Homo sapiens A0A1W2PRB8 Cofactor required for Sp1 transcriptional activation subunit 6

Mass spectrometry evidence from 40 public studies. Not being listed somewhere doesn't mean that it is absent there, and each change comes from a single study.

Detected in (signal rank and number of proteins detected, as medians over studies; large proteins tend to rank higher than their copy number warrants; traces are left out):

  lung microvascular endothelial cells: rank 310 of 4600 (1 study)
  RC-K8 cells: rank 980 of 7800 (1 study)
  OCI-Ly1 cells: rank 1200 of 7900 (1 study)
  breast: rank 1200 of 7300 (1 study)
  foreskin fibroblasts: rank 1800 of 9000 (1 study)
  SK-N-BE(2) cells (Homo sapiens with Human alphaherpesvirus 3): rank 1600 of 5600 (1 study)
  Ewing sarcoma cells: rank 1900 of 7300 (1 study)
  cancer cell lines: rank 2000 of 7300 (1 study)
  naive T cells: rank 1700 of 5400 (1 study)
  memory T cells: rank 1800 of 5500 (1 study)
  SK-N-BE(2) cells: rank 1800 of 5600 (1 study)
  embryoid bodies: rank 2400 of 9500 (1 study)
  NCI-H929 cells: rank 2300 of 8500 (1 study)
  JJN-3 cells: rank 2400 of 8400 (1 study)
  intestinal epithelial cell monolayers: rank 2000 of 5500 (1 study)
  PSN1 cells: rank 2600 of 8900 (1 study)
  Mast97 cells: rank 2700 of 8700 (1 study)
  enteroids: rank 2300 of 6300 (1 study)
  SW1463 cells: rank 2800 of 8600 (1 study)
  iPSC-derived neurons: rank 2400 of 6300 (2 studies, 1800 to 3000)
  HaCaT cells: rank 2400 of 6200 (2 studies, 1900 to 3000)
  MAST109 cells: rank 2900 of 8700 (1 study)
  GSC456 glioblastoma stem cells: rank 2600 of 7000 (1 study)
  HMC3 cells: rank 2800 of 8200 (1 study)
  MOLT-4 cells: rank 2500 of 6100 (1 study)
  SH-SY5Y cells: rank 2700 of 6800 (4 studies, 2500 to 3200)
  A549-ACE2 cells: rank 2600 of 6300 (1 study)
  A549-ACE2 cells (Homo sapiens with Severe acute respiratory syndrome coronavirus 2): rank 2700 of 6300 (1 study)
  MD55A3 cells: rank 3000 of 7700 (1 study)
  KCNR cells: rank 3200 of 8700 (1 study)
  SEM cells: rank 3300 of 8100 (1 study)
  iPSC-derived dopaminergic neurons: rank 3500 of 8800 (1 study)
  acute myeloid leukemia cells: rank 2500 of 4300 (1 study)
  HEK293T cells: rank 3100 of 6300 (5 studies, 2200 to 3700)
  cortical organoids: rank 3200 of 6100 (1 study)
  iPSC-derived astrocytes (Homo sapiens with JC polyomavirus): rank 3700 of 7600 (1 study)
  GAMG cells: rank 3900 of 7400 (1 study)
  K029A cells: rank 3900 of 6600 (1 study)
  IMR-90 cells: rank 4800 of 7500 (1 study)
  U-87 MG cells: rank 5100 of 7400 (1 study)

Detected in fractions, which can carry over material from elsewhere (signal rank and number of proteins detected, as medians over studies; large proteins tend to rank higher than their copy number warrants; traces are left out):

  HEK293F cells, nucleus: rank 1500 of 5100 (1 study)
  naive pluripotent stem cells, chromatin: rank 1700 of 5600 (1 study)

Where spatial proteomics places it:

  nucleus: HEK293 cells, CFBE41o- cells

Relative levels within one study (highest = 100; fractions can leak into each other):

  Jurkat cells 100, CAL-33 cells 77, HEK293T cells 72, SK-N-AS cells 46

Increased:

  human KOLF2.1J iPSCs differentiated into neurons in culture; day 3 of neuronal differentiation vs undifferentiated iPSCs: 1.8-fold (n=5)
  human K029A melanoma cells; chronic BRAF-inhibitor resistant vs parental, both DMSO-treated: 2-fold (n=3)

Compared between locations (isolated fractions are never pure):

  Homo sapiens HEK293F cells; nuclear fraction vs cytoplasmic fraction: 2.1-fold higher (n=4)